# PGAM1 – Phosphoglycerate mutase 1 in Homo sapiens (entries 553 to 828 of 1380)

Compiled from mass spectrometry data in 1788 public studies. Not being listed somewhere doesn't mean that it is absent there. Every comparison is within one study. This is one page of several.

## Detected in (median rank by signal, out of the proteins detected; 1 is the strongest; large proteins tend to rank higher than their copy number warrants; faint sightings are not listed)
* H292 cells — no. 130 of 1700 (1 study)
* MNT-1 cells — no. 240 of 5800 (2 studies, 220 to 260)
* VCaP cells — no. 250 of 6300 (2 studies, 240 to 260)
* neurons — no. 240 of 5800 (1 study)
* iPSC-derived endothelial cells — no. 260 of 6700 (1 study)
* intestinal organoids — no. 110 of 1200 (2 studies, 56 to 160)
* HCA2 fibroblasts — no. 140 of 2000 (1 study)
* subcutaneous adipose tissue — no. 180 of 3100 (4 studies, 90 to 280)
* H1944 cells — no. 170 of 2700 (1 study)
* PC-3 and PC-3M cells — no. 160 of 2600 (1 study)
* jejunal mucosa — no. 260 of 6400 (1 study)
* urothelial tumoroids — no. 200 of 3800 (1 study)
* peripheral blood leukemia cells — no. 240 of 5600 (3 studies, 160 to 270)
* skin-derived mast cells — no. 210 of 4100 (1 study)
* imBMEP-A cells — no. 200 of 3500 (1 study)
* BT-549 cells — no. 250 of 5900 (4 studies, 120 to 280)
* colorectal tumor — no. 210 of 4000 (5 studies, 120 to 660)
* synovial membrane — no. 280 of 7000 (1 study)
* HEK293T cells (Homo sapiens with Human immunodeficiency virus 1) — no. 94 of 800 (1 study)
* SK-N-SH cells — no. 190 of 3300 (1 study)
* seminal vesicle — no. 140 of 1800 (1 study)
* right ventricle myocardium — no. 170 of 2600 (1 study)
* adipocytes — no. 200 of 3700 (2 studies, 190 to 220)
* ascending colon — no. 160 of 2300 (1 study)
* SCC-25 cells — no. 190 of 3300 (1 study)
* stem cell-derived islets — no. 230 of 4700 (1 study)
* hepatic stellate cells — no. 270 of 6400 (1 study)
* jejunal enterocytes — no. 270 of 6200 (1 study)
* placenta — no. 140 of 1600 (3 studies, 110 to 280)
* cervical squamous cell carcinoma cells — no. 270 of 6300 (1 study)
* colon organoids — no. 200 of 3300 (3 studies, 94 to 860)
* glioma stem cells — no. 290 of 7000 (3 studies, 120 to 390)
* cerebellar cortex — no. 130 of 1500 (1 study)
* leukocytes — no. 100 of 880 (1 study)
* endothelial cells — no. 230 of 4300 (1 study)
* ileum — no. 210 of 3500 (1 study)
* EA.hy926 cells — no. 310 of 7900 (2 studies, 93 to 530)
* lymph node — no. 160 of 2000 (1 study)
* gingiva — no. 130 of 1400 (1 study)
* melanoma — no. 300 of 7300 (3 studies, 300 to 350)
* osteoblasts — no. 300 of 7100 (1 study)
* MDA-MB-468 cells — no. 280 of 6200 (4 studies, 110 to 350)
* LNCaP AI cells — no. 290 of 6700 (1 study)
* differentiated neural progenitor cells — no. 270 of 5900 (1 study)
* left atrium — no. 260 of 5300 (1 study)
* iPSC-derived microglia — no. 290 of 6500 (3 studies, 97 to 540)
* ReN-derived astrocytes — no. 170 of 2300 (1 study)
* Caco-2 cells (Homo sapiens with Severe acute respiratory syndrome coronavirus 2) — no. 260 of 5100 (4 studies, 120 to 320)
* cervix — no. 77 of 460 (1 study)
* OCI cells — no. 190 of 2900 (1 study)
* MCF7 and T47D cells — no. 310 of 7400 (1 study)
* RC-K8 cells — no. 320 of 7800 (1 study)
* dental pulp — no. 110 of 870 (1 study)
* CD34+ bone marrow cells — no. 230 of 4100 (1 study)
* iPSC-derived neural stem cells — no. 140 of 1500 (1 study)
* visceral adipose tissue — no. 170 of 2300 (3 studies, 75 to 240)
* KM12L4a cells — no. 270 of 5600 (1 study)
* iPSC-derived podocytes — no. 210 of 3400 (1 study)
* A549 cells (Homo sapiens with Human adenovirus C serotype 5) — no. 270 of 5600 (1 study)
* lung tumor — no. 250 of 4700 (5 studies, 160 to 610)
* sonicate fluid — no. 160 of 1900 (2 studies, 140 to 170)
* right atrial appendage — no. 230 of 3900 (1 study)
* CuFi-5 cells — no. 220 of 3700 (1 study)
* T2 cells — no. 260 of 4700 (1 study)
* chronic lymphocytic leukemia cells — no. 230 of 3800 (3 studies, 74 to 270)
* ocular surface — no. 150 of 1600 (1 study)
* ovary — no. 230 of 3600 (2 studies, 160 to 290)
* 293T cells (Homo sapiens with Severe acute respiratory syndrome coronavirus 2) — no. 330 of 7600 (1 study)
* 1BR3-hTERT cells — no. 330 of 7400 (1 study)
* pericytes (Homo sapiens with Human immunodeficiency virus 1 with Severe acute respiratory syndrome coronavirus 2) — no. 310 of 6500 (1 study)
* OE19 cells — no. 220 of 3200 (1 study)
* urothelial tumor cells — no. 230 of 3700 (1 study)
* skin tumor — no. 230 of 3500 (2 studies, 150 to 310)
* K562 cells — no. 300 of 5900 (23 studies, middle half 210 to 510)
* HaCaT cells (Homo sapiens with Human alphaherpesvirus 1) — no. 290 of 5800 (1 study)
* T-ALL cells — no. 270 of 4800 (2 studies, 260 to 270)
* right atrium — no. 280 of 5200 (2 studies, 260 to 300)
* NLF cells — no. 230 of 3600 (1 study)
* glioblastoma cells — no. 240 of 3600 (7 studies, 18 to 930)
* BT-474 cells — no. 300 of 5800 (4 studies, 190 to 430)
* colorectal cancer organoids — no. 270 of 4600 (4 studies, 110 to 430)
* peripheral blood AML blasts — no. 290 of 5500 (1 study)
* MSTO-211H spheroids — no. 76 of 360 (1 study)
* platelets — no. 220 of 3100 (7 studies, 150 to 580)
* Patu-T cells — no. 210 of 2800 (1 study)
* CD4+CCR6+ T cells — no. 280 of 5000 (1 study)
* thoracic aorta — no. 330 of 6800 (1 study)
* left ventricle — no. 300 of 5600 (4 studies, 120 to 360)
* astrocytes (Homo sapiens with Human immunodeficiency virus 1 with Severe acute respiratory syndrome coronavirus 2) — no. 300 of 5600 (1 study)
* bone marrow stromal cells — no. 220 of 2800 (2 studies, 52 to 380)
* gingival crevicular fluid — no. 120 of 880 (1 study)
* pericytes (Homo sapiens with Severe acute respiratory syndrome coronavirus 2) — no. 330 of 6500 (1 study)
* seminal plasma — no. 120 of 780 (1 study)
* pelvis — no. 300 of 5400 (1 study)
* uterine fluid — no. 200 of 2400 (1 study)
* diffuse intrinsic pontine glioma cells — no. 210 of 2600 (1 study)
* articular cartilage — no. 100 of 630 (3 studies, 85 to 270)
* vertebral bone marrow — no. 120 of 760 (1 study)
* liver — no. 290 of 4700 (21 studies, middle half 190 to 440)
* NALM-6 cells — no. 380 of 8100 (1 study)
* ES-2 cells — no. 290 of 4800 (1 study)
* MEL202 R625G-DEG cells — no. 380 of 7900 (1 study)
* oral squamous cell carcinoma tissue — no. 180 of 1700 (1 study)
* lung adenocarcinoma cells — no. 320 of 5600 (3 studies, 190 to 690)
* glomerulus — no. 160 of 1400 (5 studies, 110 to 430)
* acute myeloid leukemia cells — no. 280 of 4300 (1 study)
* iris — no. 230 of 2800 (1 study)
* OSU-CLL cells — no. 120 of 840 (1 study)
* spleen — no. 240 of 3200 (1 study)
* hepatocytes — no. 260 of 3500 (7 studies, 140 to 510)
* appendix — no. 190 of 2000 (1 study)
* Tig120 fibroblasts — no. 260 of 3500 (1 study)
* hematopoietic stem cells — no. 260 of 3500 (1 study)
* SiHa cells — no. 170 of 1400 (1 study)
* Huh7 cells (Homo sapiens with MERS coronavirus) — no. 370 of 6900 (1 study)
* NCI-H292 cells — no. 200 of 2000 (1 study)
* pericytes — no. 360 of 6500 (1 study)
* ovarian clear cell carcinoma cells — no. 350 of 6100 (1 study)
* brain capillary — no. 88 of 390 (1 study)
* iPSC-derived neural stem cells (Homo sapiens with Zika virus) — no. 170 of 1500 (1 study)
* trophoblast stem cells — no. 320 of 5200 (2 studies, 120 to 530)
* OVSAHO cells — no. 320 of 5000 (1 study)
* ABC-1 cells — no. 260 of 3300 (1 study)
* inner limiting membrane — no. 120 of 670 (1 study)
* exocrine pancreas parenchyma — no. 220 of 2500 (1 study)
* left ventricle myocardium — no. 230 of 2700 (3 studies, 190 to 300)
* skin — no. 220 of 2400 (14 studies, middle half 150 to 250)
* CaOV3 cells — no. 320 of 5000 (1 study)
* fibroblasts — no. 340 of 5700 (6 studies, 170 to 700)
* germinal vesicle oocytes — no. 350 of 6000 (1 study)
* iPSC-derived astrocytes — no. 380 of 6800 (4 studies, 110 to 1400)
* 2-cell embryo — no. 360 of 6100 (1 study)
* C-33 A cells — no. 170 of 1400 (1 study)
* vestibular schwannoma — no. 110 of 530 (1 study)
* placental villi — no. 260 of 3200 (1 study)
* pancreatic tumor — no. 420 of 8200 (2 studies, 330 to 520)
* neural progenitor cells — no. 290 of 4000 (6 studies, 71 to 670)
* HFFF-TERT fibroblasts (Homo sapiens with Human betaherpesvirus 5) — no. 390 of 7000 (2 studies, 120 to 670)
* KYSE-270 cells — no. 430 of 8300 (1 study)
* SW1710 cells — no. 240 of 2500 (1 study)
* heart — no. 250 of 2800 (5 studies, 64 to 350)
* SEM cells — no. 430 of 8100 (1 study)
* fibroblasts (Homo sapiens with Murine respirovirus) — no. 410 of 7300 (1 study)
* dentate gyrus — no. 340 of 4900 (1 study)
* myospheres — no. 240 of 2500 (1 study)
* interventricular septum — no. 360 of 5400 (1 study)
* hepatocyte spheroids — no. 270 of 3200 (3 studies, 160 to 290)
* differentiated neurons — no. 280 of 3200 (1 study)
* saliva — no. 130 of 740 (11 studies, middle half 100 to 210)
* RT-112 cells — no. 250 of 2600 (2 studies)
* bronchoalveolar lavage fluid — no. 210 of 1800 (5 studies, 140 to 250)
* saliva (microbial community with Homo sapiens) — no. 170 of 1100 (1 study)
* lung — no. 270 of 3100 (11 studies, middle half 190 to 390)
* induced hepatocytes — no. 380 of 5900 (1 study)
* pancreas — no. 250 of 2600 (7 studies, 59 to 1600)
* kidney — no. 260 of 2700 (10 studies, middle half 180 to 420)
* breast — no. 260 of 2600 (5 studies, 100 to 370)
* IGROV1 cells — no. 360 of 5200 (1 study)
* buccal epithelial cells — no. 110 of 440 (1 study)
* umbilical artery — no. 110 of 500 (1 study)
* bone marrow mesenchymal stem cells — no. 380 of 5500 (2 studies, 330 to 420)
* BT-20 cells — no. 390 of 6000 (2 studies, 220 to 570)
* WM239A cells — no. 430 of 7200 (1 study)
* placental villi (Homo sapiens with Zika virus) — no. 290 of 3200 (1 study)
* lymph node perfusate — no. 200 of 1500 (1 study)
* outer annulus fibrosus — no. 200 of 1500 (1 study)
* aortic smooth muscle cells — no. 370 of 5300 (1 study)
* heart left ventricle — no. 290 of 3100 (5 studies, 210 to 1200)
* Huh7 cells (Homo sapiens with Severe acute respiratory syndrome coronavirus 2) — no. 400 of 5900 (2 studies, 82 to 710)
* bone marrow mesenchymal stromal cells — no. 360 of 4800 (2 studies, 150 to 570)
* NBL-S cells — no. 320 of 3900 (1 study)
* MO3.13 cells — no. 230 of 2000 (3 studies, 220 to 800)
* intrahepatic cholangiocarcinoma cell lines — no. 270 of 2700 (1 study)
* HFFF2 cells (Homo sapiens with Human betaherpesvirus 5) — no. 430 of 6800 (1 study)
* wound fluid — no. 150 of 750 (1 study)
* giant cell tumor of bone cells — no. 450 of 7000 (1 study)
* HFFF-TERT fibroblasts (Homo sapiens with human cytomegalovirus) — no. 400 of 5800 (1 study)
* kidney perfusate — no. 95 of 310 (1 study)
* ovarian carcinoma — no. 360 of 4400 (1 study)
* nasal secretions — no. 200 of 1400 (1 study)
* bile duct — no. 280 of 2800 (2 studies, 200 to 360)
* breast tumor — no. 330 of 3700 (8 studies, middle half 240 to 650)
* OMM2.3 cells — no. 310 of 3300 (1 study)
* KURAMOCHI cells — no. 390 of 5100 (1 study)
* semen — no. 190 of 1300 (2 studies, 150 to 240)
* Calu-3 cells (Homo sapiens with Severe acute respiratory syndrome coronavirus 2) — no. 470 of 7400 (4 studies, 99 to 740)
* RH36 cells — no. 360 of 4300 (1 study)
* NIH:OVCAR-3 cells — no. 390 of 4900 (1 study)
* SK-BR-3 cells — no. 420 of 5600 (3 studies, 190 to 560)
* esophagus — no. 300 of 2800 (6 studies, 62 to 1100)
* HSC-6 cells — no. 330 of 3200 (1 study)
* sputum — no. 160 of 740 (2 studies, 110 to 210)
* stem cell-derived cerebral organoids — no. 430 of 5600 (1 study)
* sural nerve — no. 180 of 920 (1 study)
* SGBS preadipocytes — no. 300 of 2600 (1 study)
* aortic valve — no. 360 of 3800 (1 study)
* H460 cells — no. 410 of 4800 (2 studies, 200 to 610)
* bronchoalveolar lavage fluid (Homo sapiens with Severe acute respiratory syndrome coronavirus 2) — no. 160 of 720 (1 study)
* GSC456 glioblastoma stem cells — no. 500 of 7000 (1 study)
* valve interstitial cells — no. 520 of 7600 (1 study)
* intracellular in epithelial cells (Pseudomonas aeruginosa with Homo sapiens) — no. 390 of 4200 (1 study)
* abdominal aorta — no. 150 of 600 (1 study)
* JHOC-5 cells — no. 500 of 6900 (2 studies, 480 to 520)
* Burkitt lymphoma tumor — no. 430 of 4900 (1 study)
* iPSC-derived neural cells — no. 560 of 8300 (1 study)
* NP/inner annulus fibrosus — no. 200 of 990 (1 study)
* proximal tubular epithelial cells — no. 500 of 6400 (1 study)
* SNU-C5 cells (Homo sapiens with Escherichia coli) — no. 610 of 9100 (1 study)
* inner annulus fibrosus — no. 200 of 970 (1 study)
* olfactory mucosa — no. 370 of 3300 (1 study)
* mitral valve — no. 350 of 3000 (1 study)
* BPH1 cells — no. 260 of 1600 (1 study)
* VM-Cub-1 cells — no. 320 of 2400 (1 study)
* peripheral nerve — no. 140 of 450 (1 study)
* nucleus pulposus — no. 190 of 830 (1 study)
* HFF cells infected with parasites (Toxoplasma gondii with Homo sapiens) — no. 420 of 4000 (1 study)
* mammary gland — no. 210 of 950 (1 study)
* kidney stone — no. 140 of 400 (1 study)
* Hs 578T cells — no. 510 of 5600 (2 studies, 370 to 640)
* DAOY cells — no. 530 of 5900 (2 studies, 140 to 910)
* prostate cancer cells — no. 570 of 7100 (3 studies, 59 to 610)
* MCF7-TR cells — no. 240 of 1300 (1 study)
* testis — no. 430 of 3900 (2 studies, 160 to 690)
* cerebral arteries — no. 140 of 430 (1 study)
* craniopharyngioma — no. 410 of 3600 (1 study)
* NCM460 cells — no. 260 of 1300 (1 study)
* pleura — no. 520 of 5500 (1 study)
* ileal surface epithelium — no. 230 of 1100 (1 study)
* HFFF2 cells — no. 570 of 6700 (1 study)
* thrombus — no. 290 of 1800 (2 studies, 170 to 420)
* mural thrombus — no. 290 of 1700 (1 study)
* sweat — no. 220 of 920 (2 studies, 210 to 220)
* mammary epithelial and breast cancer cell lines — no. 460 of 4300 (1 study)
* SNU-C5 cells — no. 640 of 8000 (1 study)
* 3D bone model — no. 420 of 3300 (1 study)
* SaOS-2 cells — no. 530 of 5400 (2 studies, 77 to 980)
* patient-derived tumoroids — no. 590 of 6600 (1 study)
* blood platelets — no. 370 of 2600 (4 studies, 180 to 910)
* bile — no. 330 of 2000 (2 studies, 270 to 380)
* H1792 cells — no. 390 of 2900 (1 study)
* skull — no. 480 of 4200 (2 studies, 420 to 530)
* SF188 cells — no. 390 of 2800 (1 study)
* exocrine pancreas — no. 560 of 5800 (2 studies, 500 to 630)
* epidermal keratinocytes — no. 410 of 2900 (3 studies, 47 to 480)
* SU.86.86 cells — no. 680 of 7900 (1 study)
* iPSC-derived cardioids — no. 520 of 4600 (1 study)
* kidney tubules — no. 540 of 5000 (1 study)
* pancreatic stroma — no. 350 of 2000 (1 study)
* dermis — no. 330 of 1800 (2 studies, 300 to 370)
* SU-DIPGXIII cells — no. 400 of 2600 (1 study)
* pancreatic islets — no. 540 of 4700 (3 studies, 420 to 700)
* thyroid gland — no. 500 of 4000 (3 studies, 460 to 550)
* Purkinje cells — no. 460 of 3400 (1 study)
* SCC13 cells — no. 520 of 4400 (1 study)
* dental plaque (microbial community with Homo sapiens) — no. 400 of 2500 (1 study)
* meninges — no. 430 of 2800 (2 studies, 270 to 580)
* fibroblastic foci — no. 370 of 2000 (2 studies, 280 to 460)
* nasal mucosa — no. 410 of 2400 (2 studies, 160 to 650)
* red blood cells — no. 190 of 520 (8 studies, middle half 150 to 200)
* endometrial organoids — no. 270 of 1100 (1 study)
* liver spheroids — no. 510 of 3700 (2 studies)
* maternal-fetal contact region — no. 300 of 1200 (1 study)
* mature scar — no. 320 of 1400 (1 study)
* myocardium — no. 460 of 2800 (1 study)
* NCI-H23 cells — no. 640 of 5400 (2 studies, 120 to 1100)
* vertebra — no. 660 of 5700 (1 study)
* synovial fluid — no. 180 of 400 (2 studies, 150 to 210)
* duodenum — no. 340 of 1500 (1 study)
* reticulocytes — no. 300 of 1200 (1 study)
* OV231 cells — no. 750 of 7200 (1 study)
* iPSC-derived neuronal cells — no. 780 of 7600 (1 study)
* coronary artery — no. 260 of 880 (1 study)
* carotid artery — no. 310 of 1200 (2 studies, 110 to 510)
* cultured breast cell line — no. 750 of 6900 (1 study)
* surgical drain fluid — no. 370 of 1700 (1 study)
* thyroid — no. 400 of 1900 (3 studies, 130 to 470)